== Mouse brain proteome from PVDF-immobilised lysate digested without prior glycan release ==

Whole mouse brain lysate was reduced, alkylated and spotted onto a polyvinylidene difluoride (PVDF) membrane, then digested on the membrane with trypsin for label-free LC-MS/MS. These are the control samples, digested directly with no earlier glycan-release steps. They serve as the reference for a workflow that strips several glycan classes in sequence (polysialic acid, glycosaminoglycans, glycosphingolipid glycans, N-glycans) from the same spot before proteomics.

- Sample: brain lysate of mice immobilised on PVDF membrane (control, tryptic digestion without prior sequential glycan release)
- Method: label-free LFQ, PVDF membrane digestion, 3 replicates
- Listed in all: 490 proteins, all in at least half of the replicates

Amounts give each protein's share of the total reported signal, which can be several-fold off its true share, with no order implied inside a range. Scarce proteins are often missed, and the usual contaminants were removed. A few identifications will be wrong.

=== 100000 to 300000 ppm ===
Ckb (Creatine kinase B-type).

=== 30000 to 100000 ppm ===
Actg1 (Actin, cytoplasmic 2); Dpysl2 (Dihydropyrimidinase-related protein 2); Eno1 (Alpha-enolase); Tuba1b (Tubulin alpha-1B chain).

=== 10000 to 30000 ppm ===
Atp1a3/Atp1a4/Atp4a (Sodium/potassium-transporting ATPase subunit alpha-3); Atp6v1b2/Atp6v1b1 (V-type proton ATPase subunit B, brain isoform); Ca2 (Carbonic anhydrase 2); Cltc (Clathrin heavy chain 1); Dnm1 (Dynamin-1); Eno2 (Gamma-enolase); Gapdh/Gapdhs (Glyceraldehyde-3-phosphate dehydrogenase); Got1 (Aspartate aminotransferase, cytoplasmic); Hspa8 (Heat shock cognate 71 kDa protein); Pkm/Pklr (Pyruvate kinase PKM); Tubb2a (Tubulin beta-2A chain); Tubb4b (Tubulin beta-4B chain); Ywhae (14-3-3 protein epsilon); Ywhaz (14-3-3 protein zeta/delta).

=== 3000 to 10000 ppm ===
Aco2 (Aconitate hydratase, mitochondrial); Aldoa (Fructose-bisphosphate aldolase A); Aldoc/Aldob (Fructose-bisphosphate aldolase C); Arf1/Arf3 (ADP-ribosylation factor 1); Atp6v1a (V-type proton ATPase catalytic subunit A); Cfl1 (Cofilin-1); Crmp1 (Dihydropyrimidinase-related protein 1); Eef1a2 (Elongation factor 1-alpha 2); Gdi1 (Rab GDP dissociation inhibitor alpha); Got2 (Aspartate aminotransferase, mitochondrial); Hsp90ab1 (Heat shock protein HSP 90-beta); Ldha/Ldhc (L-lactate dehydrogenase A chain); Ldhb (L-lactate dehydrogenase B chain); Map1a (Microtubule-associated protein 1A); Map1b (Microtubule-associated protein 1B); Mbp (Myelin basic protein); Mdh1 (Malate dehydrogenase, cytoplasmic); Mdh2 (Malate dehydrogenase, mitochondrial); Nsf/Smarce1 (Vesicle-fusing ATPase); Pdxk (Pyridoxal kinase); Pgam1 (Phosphoglycerate mutase 1); Pgk1/Pgk2 (Phosphoglycerate kinase 1); Ppia (Peptidyl-prolyl cis-trans isomerase A).
Ppp3ca/Ppp3cc (Protein phosphatase 3 catalytic subunit alpha); Prdx2 (Peroxiredoxin-2); Prdx5 (Peroxiredoxin-5, mitochondrial); Prdx6 (Peroxiredoxin-6); Snap91 (Clathrin coat assembly protein AP180); Snca (Alpha-synuclein); Stxbp1 (Syntaxin-binding protein 1); Syn1 (Synapsin-1); Tpi1 (Triosephosphate isomerase); Tuba4a (Tubulin alpha-4A chain); Tubb3 (Tubulin beta-3 chain); Tubb5 (Tubulin beta-5 chain); Uba1/Uba1y (Ubiquitin-like modifier-activating enzyme 1); Vcp (Transitional endoplasmic reticulum ATPase).

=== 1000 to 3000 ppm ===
Aak1 (AP2-associated protein kinase 1); Abat (4-aminobutyrate aminotransferase, mitochondrial); Acot7 (Cytosolic acyl coenzyme A thioester hydrolase); Aldh5a1 (Succinate-semialdehyde dehydrogenase, mitochondrial); Anxa5 (Annexin A5); Ap2b1 (AP-2 complex subunit beta); Arhgdia (Rho GDP-dissociation inhibitor 1); Atp1a1 (Sodium/potassium-transporting ATPase subunit alpha-1).
Atp1b1 (Sodium/potassium-transporting ATPase subunit beta-1); Atp6v1e1/Atp6v1e2 (V-type proton ATPase subunit E 1); Atp6v1g2 (V-type proton ATPase subunit G 2); Calb2 (Calretinin); Camk2b (Calcium/calmodulin-dependent protein kinase type II subunit beta); Cap1 (Adenylyl cyclase-associated protein 1); Cbr1 (Carbonyl reductase [NADPH] 1); Crym (Ketimine reductase mu-crystallin).
Cs (Citrate synthase, mitochondrial); Ddt (D-dopachrome decarboxylase); Dpysl3 (Dihydropyrimidinase-related protein 3); Eef1a1 (Elongation factor 1-alpha 1); Gda (Guanine deaminase); Gdi2 (Rab GDP dissociation inhibitor beta); Glul (Glutamine synthetase); Gnao1 (Guanine nucleotide-binding protein G(o) subunit alpha).
Gpi (Glucose-6-phosphate isomerase); Gstm1/Gstm3/Gstm7/… (Glutathione S-transferase Mu 1); Gstm5 (Glutathione S-transferase Mu 5); Gstp1/Gstp2 (Glutathione S-transferase P 1); H1-4 (Histone H1.4); Hba/Hbz (Hemoglobin subunit alpha); Hbb-b1/Hbb-b2/Hbb-y (Hemoglobin subunit beta-1); Hprt1 (Hypoxanthine-guanine phosphoribosyltransferase).
Hsp90aa1/Eea1 (Heat shock protein HSP 90-alpha); Hspa4 (Heat shock 70 kDa protein 4); Hspd1 (60 kDa heat shock protein, mitochondrial); Idh3a (Isocitrate dehydrogenase [NAD] subunit alpha, mitochondrial); Map2 (Microtubule-associated protein 2); Mif (Macrophage migration inhibitory factor); Ndrg2 (Protein NDRG2); Nme1 (Nucleoside diphosphate kinase A).
Npepps (Puromycin-sensitive aminopeptidase); Oxct1 (Succinyl-CoA:3-ketoacid coenzyme A transferase 1, mitochondrial); Park7 (Parkinson disease protein 7 homolog); Pebp1 (Phosphatidylethanolamine-binding protein 1); Pitpna (Phosphatidylinositol transfer protein alpha isoform); Ppp2r1a (Serine/threonine-protein phosphatase 2A 65 kDa regulatory subunit A alpha isoform); Prdx1 (Peroxiredoxin-1); Pura (Transcriptional activator protein Pur-alpha).
Pygb (Glycogen phosphorylase, brain form); Qdpr (Dihydropteridine reductase); Rpl13 (Large ribosomal subunit protein eL13); Rpl14 (Large ribosomal subunit protein eL14); Rpl18 (Large ribosomal subunit protein eL18); Rpl6 (Large ribosomal subunit protein eL6); Rps26 (Small ribosomal subunit protein eS26); Rps8 (Small ribosomal subunit protein eS8).
Septin5 (Septin-5); Sh3gl2/Sh3gl3 (Endophilin-A1); Sncb (Beta-synuclein); Sod1 (Superoxide dismutase [Cu-Zn]); Syn2 (Synapsin-2); Syt1/Syt5 (Synaptotagmin-1); Tkt (Transketolase); Tuba1a/Tuba3a (Tubulin alpha-1A chain).
Tubb4a (Tubulin beta-4A chain); Ube2n (Ubiquitin-conjugating enzyme E2 N); Vamp2/Vamp3 (Vesicle-associated membrane protein 2); Ywhab (14-3-3 protein beta/alpha); Ywhag (14-3-3 protein gamma); Ywhah (14-3-3 protein eta); Ywhaq (14-3-3 protein theta).

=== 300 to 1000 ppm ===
Acly (ATP-citrate synthase); Acot13 (Acyl-coenzyme A thioesterase 13); Actr3 (Actin-related protein 3); Ak1 (Adenylate kinase isoenzyme 1); Akr1a1 (Aldo-keto reductase family 1 member A1); Akr1b1 (Aldo-keto reductase family 1 member B1); Alb (Albumin); Aldh1l1 (Cytosolic 10-formyltetrahydrofolate dehydrogenase); Aldh2 (Aldehyde dehydrogenase, mitochondrial); Aldh6a1 (Methylmalonate-semialdehyde/malonate-semialdehyde dehydrogenase [acylating], mitochondrial); Aldh7a1 (Alpha-aminoadipic semialdehyde dehydrogenase); Amph (Amphiphysin); Anxa6 (Annexin A6); Anxa7 (Annexin A7); Ap2a1 (AP-2 complex subunit alpha-1); Ap2a2 (AP-2 complex subunit alpha-2); Ap2m1 (AP-2 complex subunit mu); Ap3d1 (AP-3 complex subunit delta-1); Arpc3 (Actin-related protein 2/3 complex subunit 3); Arpc4 (Actin-related protein 2/3 complex subunit 4); Asrgl1 (Isoaspartyl peptidase/L-asparaginase); Atp1a2 (Sodium/potassium-transporting ATPase subunit alpha-2); Atp2a2/Atp2a1/Atp2a3 (Sarcoplasmic/endoplasmic reticulum calcium ATPase 2); Atp2b1 (Plasma membrane calcium-transporting ATPase 1); Atp2b2 (Plasma membrane calcium-transporting ATPase 2); Atp5f1a (ATP synthase F(1) complex subunit alpha, mitochondrial).
Atp5f1b (ATP synthase F(1) complex catalytic subunit beta, mitochondrial); Atp6v0a1/Atp6v0a2 (V-type proton ATPase 116 kDa subunit a 1); Atp6v0c (V-type proton ATPase 16 kDa proteolipid subunit c); Atp6v0d1 (V-type proton ATPase subunit d 1); Atp6v1c1/Atp6v1c2 (V-type proton ATPase subunit C 1); Atp6v1d (V-type proton ATPase subunit D); Atp6v1h (V-type proton ATPase subunit H); Cadps/Cadps2 (Calcium-dependent secretion activator 1); Camk2a (Calcium/calmodulin-dependent protein kinase type II subunit alpha); Cand1 (Cullin-associated NEDD8-dissociated protein 1); Cap2 (Adenylyl cyclase-associated protein 2); Cct2 (T-complex protein 1 subunit beta); Cct3 (T-complex protein 1 subunit gamma); Cct4 (T-complex protein 1 subunit delta); Cct6a/Cct6b (T-complex protein 1 subunit zeta); Cdc42/Rhog/Rhoq/… (Cell division control protein 42 homolog); Cmpk1 (UMP-CMP kinase); Cndp2 (Cytosolic non-specific dipeptidase); Cnp (2',3'-cyclic-nucleotide 3'-phosphodiesterase); Cplx2 (Complexin-2); Crip2 (Cysteine-rich protein 2); Cyrib (CYFIP-related Rac1 interactor B); Dbi (Acyl-CoA-binding protein); Ddah1 (N(G),N(G)-dimethylarginine dimethylaminohydrolase 1); Dnajc6 (Auxilin); Dnm1l (Dynamin-1-like protein).
Dpysl4 (Dihydropyrimidinase-related protein 4); Dstn (Destrin); Dync1h1 (Cytoplasmic dynein 1 heavy chain 1); Eef2/Eftud2 (Elongation factor 2); Efhd2/Efhd1 (EF-hand domain-containing protein D2); Eif4a2 (Eukaryotic initiation factor 4A-II); Epb41l1 (Band 4.1-like protein 1); Epb41l3 (Band 4.1-like protein 3); Epn1 (Epsin-1); Etfb (Electron transfer flavoprotein subunit beta); Fh (Fumarate hydratase, mitochondrial); Gatd3 (Glutamine amidotransferase-like class 1 domain-containing protein 3, mitochondrial); Glod4 (Glyoxalase domain-containing protein 4); Gltp (Glycolipid transfer protein); Glud1 (Glutamate dehydrogenase 1, mitochondrial); Gnb1/Gnb3 (Guanine nucleotide-binding protein G(I)/G(S)/G(T) subunit beta-1); H2ac13/Hist1h2ap/H2ac4/… (Histone H2A type 1-I); H4c1 (Histone H4); Hdhd2 (Haloacid dehalogenase-like hydrolase domain-containing protein 2); Hist1h2bp/H2bc12/H2bc4/… (Histone H2B type 1-P); Hnrnpk (Heterogeneous nuclear ribonucleoprotein K); Hnrnpu (Heterogeneous nuclear ribonucleoprotein U); Hspa4l (Heat shock 70 kDa protein 4L); Hspa5 (Endoplasmic reticulum chaperone BiP); Hspa9 (Stress-70 protein, mitochondrial); Hspe1 (10 kDa heat shock protein, mitochondrial).
Hsph1 (Heat shock protein 105 kDa); Ina (Alpha-internexin); Kif3b/Kif3c (Kinesin-like protein KIF3B); Kif5c/Kif5a (Kinesin heavy chain isoform 5C); Kpnb1 (Importin subunit beta-1); Mapk1 (Mitogen-activated protein kinase 1); Mapre3 (Microtubule-associated protein RP/EB family member 3); Mapt (Microtubule-associated protein tau); Naxe (NAD(P)H-hydrate epimerase); Ncam1 (Neural cell adhesion molecule 1); Ncdn (Neurochondrin); Ncl (Nucleolin); Necap1 (Adaptin ear-binding coat-associated protein 1); Ola1 (Obg-like ATPase 1); Otub1 (Ubiquitin thioesterase OTUB1); Oxr1 (Oxidation resistance protein 1); Pabpc1 (Polyadenylate-binding protein 1); Pacsin1 (Protein kinase C and casein kinase substrate in neurons protein 1); Pdhb (Pyruvate dehydrogenase E1 component subunit beta, mitochondrial); Pdia3 (Protein disulfide-isomerase A3); Pdxp (Chronophin); Pfkm (ATP-dependent 6-phosphofructokinase, muscle type); Pfkp (ATP-dependent 6-phosphofructokinase, platelet type); Pgm1 (Phosphoglucomutase-1); Ppme1 (Protein phosphatase methylesterase 1); Ppp1cb (Serine/threonine-protein phosphatase PP1-beta catalytic subunit).
Ppp1r7 (Protein phosphatase 1 regulatory subunit 7); Ppp2ca (Serine/threonine-protein phosphatase 2A catalytic subunit alpha isoform); Prdx3 (Thioredoxin-dependent peroxide reductase, mitochondrial); Prdx4 (Peroxiredoxin-4); Psma2 (Proteasome subunit alpha type-2); Psma4 (Proteasome subunit alpha type-4); Psma7/Psma8 (Proteasome subunit alpha type-7); Psmb1 (Proteasome subunit beta type-1); Psmb3 (Proteasome subunit beta type-3); Pygm/Pygl (Glycogen phosphorylase, muscle form); Rab11b/Rab11a/Rab25 (Ras-related protein Rab-11B); Rab14 (Ras-related protein Rab-14); Rab1a (Ras-related protein Rab-1A); Rab2a/Rab2b (Ras-related protein Rab-2A); Rab3a (Ras-related protein Rab-3A); Rab6a/Rab39a (Ras-related protein Rab-6A); Rab6b (Ras-related protein Rab-6B); Rab7a (Ras-related protein Rab-7a); Ran/Rasl2-9 (GTP-binding nuclear protein Ran); Rap1gap (Rap1 GTPase-activating protein 1); Rap1gds1 (Rap1 GTPase-GDP dissociation stimulator 1); Rida (2-iminobutanoate/2-iminopropanoate deaminase); Rpl17 (Large ribosomal subunit protein uL22); Rpl22 (Large ribosomal subunit protein eL22); Rpl23a (Large ribosomal subunit protein uL23); Rpl24 (Large ribosomal subunit protein eL24).
Rpl27 (Large ribosomal subunit protein eL27); Rpl27a (Large ribosomal subunit protein uL15); Rpl3/Rpl3l (Large ribosomal subunit protein uL3); Rpl31 (Large ribosomal subunit protein eL31); Rpl4 (Large ribosomal subunit protein uL4); Rpl7 (Large ribosomal subunit protein uL30); Rpl7a (Large ribosomal subunit protein eL8); Rplp0 (Large ribosomal subunit protein uL10); Rps13 (Small ribosomal subunit protein uS15); Rps14 (Small ribosomal subunit protein uS11); Rps16 (Small ribosomal subunit protein uS9); Rps18 (Small ribosomal subunit protein uS13); Rps2 (Small ribosomal subunit protein uS5); Rps24 (Small ribosomal subunit protein eS24); Rps25 (Small ribosomal subunit protein eS25); Rps3 (Small ribosomal subunit protein uS3); Rps3a (Small ribosomal subunit protein eS1); Rps4x (Small ribosomal subunit protein eS4); Rps6 (Small ribosomal subunit protein eS6); Rps7 (Small ribosomal subunit protein eS7); Rps9 (Small ribosomal subunit protein uS4); Rpsa (Small ribosomal subunit protein uS2); Rufy3/Rufy2 (Protein RUFY3); Scamp1 (Secretory carrier-associated membrane protein 1); Scrn1 (Secernin-1); Septin7/Septin14/Septin10 (Septin-7).
Slc1a2 (Excitatory amino acid transporter 2); Slc1a3/Slc1a6 (Excitatory amino acid transporter 1); Snap25/Snap23 (Synaptosomal-associated protein 25); Sod2 (Superoxide dismutase [Mn], mitochondrial); Spr (Sepiapterin reductase); Stmn1/Stmn4 (Stathmin); Stx1b/Stx2 (Syntaxin-1B); Suclg1 (Succinate--CoA ligase [ADP/GDP-forming] subunit alpha, mitochondrial); Syncrip (Heterogeneous nuclear ribonucleoprotein Q); Syngr1 (Synaptogyrin-1); Syngr3 (Synaptogyrin-3); Synj1 (Synaptojanin-1); Syp (Synaptophysin); Tagln3/Tagln2 (Transgelin-3); Tcp1 (T-complex protein 1 subunit alpha); Tnr (Tenascin-R); Tppp (Tubulin polymerization-promoting protein); Tufm (Elongation factor Tu, mitochondrial); Usp5 (Ubiquitin carboxyl-terminal hydrolase 5); Vapa (Vesicle-associated membrane protein-associated protein A); Wdr1 (WD repeat-containing protein 1).

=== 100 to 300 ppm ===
Acat1 (Acetyl-CoA acetyltransferase, mitochondrial); Actr1a (Alpha-centractin); Actr1b (Beta-centractin); Ahcy (Adenosylhomocysteinase); Ap2s1 (AP-2 complex subunit sigma); Arpc2 (Actin-related protein 2/3 complex subunit 2); Arpc5l (Actin-related protein 2/3 complex subunit 5-like protein); Atp1b2 (Sodium/potassium-transporting ATPase subunit beta-2); Atp6v1f (V-type proton ATPase subunit F); Bcat1 (Branched-chain-amino-acid aminotransferase, cytosolic); Bin1/Bin2 (Myc box-dependent-interacting protein 1); Ca8 (Carbonic anhydrase-related protein); Calb1 (Calbindin); Camk1d/Camk1 (Calcium/calmodulin-dependent protein kinase type 1D); Camkv (CaM kinase-like vesicle-associated protein).
Canx (Calnexin); Capns1 (Calpain small subunit 1); Capza2 (F-actin-capping protein subunit alpha-2); Cct5 (T-complex protein 1 subunit epsilon); Cct7 (T-complex protein 1 subunit eta); Cct8 (T-complex protein 1 subunit theta); Cltb (Clathrin light chain B); Cops4 (COP9 signalosome complex subunit 4); Cops7a (COP9 signalosome complex subunit 7a); Csnk2a1 (Casein kinase II subunit alpha); Diras2 (GTP-binding protein Di-Ras2); Dlat (Dihydrolipoyllysine-residue acetyltransferase component of pyruvate dehydrogenase complex, mitochondrial); Dlst (Dihydrolipoyllysine-residue succinyltransferase component of 2-oxoglutarate dehydrogenase complex, mitochondrial); Dnm3 (Dynamin-3); Dpysl5 (Dihydropyrimidinase-related protein 5).
Dtd1 (D-aminoacyl-tRNA deacylase 1); Eci1 (Enoyl-CoA delta isomerase 1, mitochondrial); Eef1g (Elongation factor 1-gamma); Eif3a (Eukaryotic translation initiation factor 3 subunit A); Etfa (Electron transfer flavoprotein subunit alpha, mitochondrial); Fabp5 (Fatty acid-binding protein 5); Fasn (Fatty acid synthase); Fkbp1a (Peptidyl-prolyl cis-trans isomerase FKBP1A); Fscn1 (Fascin); Gpd1 (Glycerol-3-phosphate dehydrogenase [NAD(+)], cytoplasmic); Grhpr (Glyoxylate reductase/hydroxypyruvate reductase); Gsta4/Gsta3/Gsta1 (Glutathione S-transferase A4); H1-0 (Histone H1.0); H1-2/H1-6/H1-1/… (Histone H1.2); Hint1 (Adenosine 5'-monophosphoramidase HINT1).
Hsp90b1 (Endoplasmin); Hspa12a/Hspa12b (Heat shock 70 kDa protein 12A); Idh1 (Isocitrate dehydrogenase [NADP] cytoplasmic); Impa1 (Inositol monophosphatase 1); Lancl2 (LanC-like protein 2); Lxn (Latexin); Map2k1/Map2k2 (Dual specificity mitogen-activated protein kinase kinase 1); Map6 (Microtubule-associated protein 6); Me1 (NADP-dependent malic enzyme); Mtpn (Myotrophin); Napb (Beta-soluble NSF attachment protein); Napg (Gamma-soluble NSF attachment protein); Ncald (Neurocalcin-delta); Pafah1b2 (Platelet-activating factor acetylhydrolase IB subunit alpha2); Pak1 (Serine/threonine-protein kinase PAK 1).
Pcsk1n (ProSAAS); Pfn2 (Profilin-2); Pgls (6-phosphogluconolactonase); Pgp (Glycerol-3-phosphate phosphatase); Phgdh (D-3-phosphoglycerate dehydrogenase); Picalm (Phosphatidylinositol-binding clathrin assembly protein); Plp1 (Myelin proteolipid protein); Ppib (Peptidyl-prolyl cis-trans isomerase B); Ppp1cc (Serine/threonine-protein phosphatase PP1-gamma catalytic subunit); Ppp5c (Serine/threonine-protein phosphatase 5); Prkacb (cAMP-dependent protein kinase catalytic subunit beta); Psat1 (Phosphoserine aminotransferase); Psd3 (PH and SEC7 domain-containing protein 3); Psma3 (Proteasome subunit alpha type-3); Psma5 (Proteasome subunit alpha type-5).
Psma6 (Proteasome subunit alpha type-6); Psmb5 (Proteasome subunit beta type-5); Psmc3 (26S proteasome regulatory subunit 6A); Psmd11 (26S proteasome non-ATPase regulatory subunit 11); Ptpa (Serine/threonine-protein phosphatase 2A activator); Rab5a (Ras-related protein Rab-5A); Rac1/Rac3/Rac2 (Ras-related C3 botulinum toxin substrate 1); Rogdi (Protein rogdi homolog); Rpl12 (Large ribosomal subunit protein uL11); Rpl13a (Large ribosomal subunit protein uL13); Rpl15 (Large ribosomal subunit protein eL15); Rpl19 (Large ribosomal subunit protein eL19); Rpl23 (Large ribosomal subunit protein uL14); Rpl26 (Large ribosomal subunit protein uL24); Rpl32/Rpl32-ps (Large ribosomal subunit protein eL32).
Rpl34 (Large ribosomal subunit protein eL34); Rpl35 (Large ribosomal subunit protein uL29); Rpl36 (Large ribosomal subunit protein eL36); Rpl8 (Large ribosomal subunit protein uL2); Rpl9 (Large ribosomal subunit protein uL6); Rps10 (Small ribosomal subunit protein eS10); Rps20 (Small ribosomal subunit protein uS10); Rps27l/Rps27 (Small ribosomal subunit protein eS27-like); Rtn1 (Reticulon-1); Rtn4 (Reticulon-4); Sars1 (Serine--tRNA ligase, cytoplasmic); Sfpq (Splicing factor, proline- and glutamine-rich); Sh3glb2 (Endophilin-B2); Slc6a11 (Sodium- and chloride-dependent GABA transporter 3); Sncg (Gamma-synuclein).
Snx12 (Sorting nexin-12); Sptan1 (Spectrin alpha chain, non-erythrocytic 1); Sptbn1 (Spectrin beta chain, non-erythrocytic 1); Stip1 (Stress-induced-phosphoprotein 1); Sucla2 (Succinate--CoA ligase [ADP-forming] subunit beta, mitochondrial); Syt2 (Synaptotagmin-2); Thy1 (Thy-1 membrane glycoprotein); Tom1l2 (TOM1-like protein 2); Txn (Thioredoxin); Ube2l3 (Ubiquitin-conjugating enzyme E2 L3); Uchl1 (Ubiquitin carboxyl-terminal hydrolase isozyme L1); Ufm1 (Ubiquitin-fold modifier 1); Ugp2 (UTP--glucose-1-phosphate uridylyltransferase); Vdac1 (Non-selective voltage-gated ion channel VDAC1); Wasf1 (Actin-binding protein WASF1).

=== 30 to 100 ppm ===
Acp1 (Low molecular weight phosphotyrosine protein phosphatase); Acsbg1 (Long-chain-fatty-acid--CoA ligase ACSBG1); Actn1 (Alpha-actinin-1); Actr2 (Actin-related protein 2); Add1 (Alpha-adducin); Adss2 (Adenylosuccinate synthetase isozyme 2); Ak3 (GTP:AMP phosphotransferase AK3, mitochondrial); Ap3b2/Ap3b1 (AP-3 complex subunit beta-2); Arpc1a (Actin-related protein 2/3 complex subunit 1A); Capzb (F-actin-capping protein subunit beta); Ckmt1/Ckmt2 (Creatine kinase U-type, mitochondrial); Coro1a (Coronin-1A); Coro1c (Coronin-1C).
Cstb (Cystatin-B); Dars1 (Aspartate--tRNA ligase, cytoplasmic); Dctn2 (Dynactin subunit 2); Ddx5/Ddx17 (Probable ATP-dependent RNA helicase DDX5); Ddx6 (Probable ATP-dependent RNA helicase DDX6); Dynlrb1 (Dynein light chain roadblock-type 1); Echdc1 (Ethylmalonyl-CoA decarboxylase); Eprs1 (Bifunctional glutamate/proline--tRNA ligase); G6pdx/G6pd2 (Glucose-6-phosphate 1-dehydrogenase X); Gad1 (Glutamate decarboxylase 1); Gng2 (Guanine nucleotide-binding protein G(I)/G(S)/G(O) subunit gamma-2); Gpd1l (Glycerol-3-phosphate dehydrogenase 1-like protein); Hadh (Hydroxyacyl-coenzyme A dehydrogenase, mitochondrial).
Hp1bp3 (Heterochromatin protein 1-binding protein 3); Map7d2 (MAP7 domain-containing protein 2); Msn/Ezr (Moesin); Pgd (6-phosphogluconate dehydrogenase, decarboxylating); Pgm2l1 (Glucose 1,6-bisphosphate synthase); Pip4k2b (Phosphatidylinositol 5-phosphate 4-kinase type-2 beta); Ppa1 (Inorganic pyrophosphatase); Ppp2r2a/Ppp2r2b/Ppp2r2c/… (Serine/threonine-protein phosphatase 2A 55 kDa regulatory subunit B alpha isoform); Ppp3r1/Ppp3r2 (Calcineurin subunit B type 1); Prep (Prolyl endopeptidase); Prkar2b (cAMP-dependent protein kinase type II-beta regulatory subunit); Prkcb/Prkca (Protein kinase C beta type); Prkcg (Protein kinase C gamma type).
Psmb4 (Proteasome subunit beta type-4); Psmb6 (Proteasome subunit beta type-6); Psmc6 (26S proteasome regulatory subunit 10B); Psmd14 (26S proteasome non-ATPase regulatory subunit 14); Rab10 (Ras-related protein Rab-10); Rab1b/Rab15 (Ras-related protein Rab-1B); Rack1 (Small ribosomal subunit protein RACK1); Rgs6 (Regulator of G-protein signaling 6); Rpl18a (Large ribosomal subunit protein eL20); Rpl28 (Large ribosomal subunit protein eL28); Rplp2 (Large ribosomal subunit protein P2); Rps11 (Small ribosomal subunit protein uS17); Rps19 (Small ribosomal subunit protein eS19).
Rtn3 (Reticulon-3); Septin3 (Neuronal-specific septin-3); Slc25a5 (ADP/ATP translocase 2); Slc32a1 (Vesicular inhibitory amino acid transporter); Slc3a2 (Amino acid transporter heavy chain SLC3A2); Taldo1 (Transaldolase); Tollip (Toll-interacting protein); Tst (Thiosulfate sulfurtransferase); Txnrd1 (Thioredoxin reductase 1, cytoplasmic); Ubqln2 (Ubiquilin-2); Vat1l (Synaptic vesicle membrane protein VAT-1 homolog-like); Vps35 (Vacuolar protein sorting-associated protein 35); Wdr7 (WD repeat-containing protein 7).

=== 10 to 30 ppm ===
Idh2 (Isocitrate dehydrogenase [NADP], mitochondrial).

The most abundant proteins are typical of brain tissue: creatine kinase B, tubulins, actin and glycolytic enzymes, together with the neuron-enriched gamma-enolase, dynamin-1, synapsin-1 and alpha-synuclein. Myelin basic protein marks the white-matter contribution. Membrane pumps such as the Na+/K+-ATPase alpha-3 subunit and V-type ATPase subunits also rank high, indicating that membrane proteins were retained on the PVDF spot.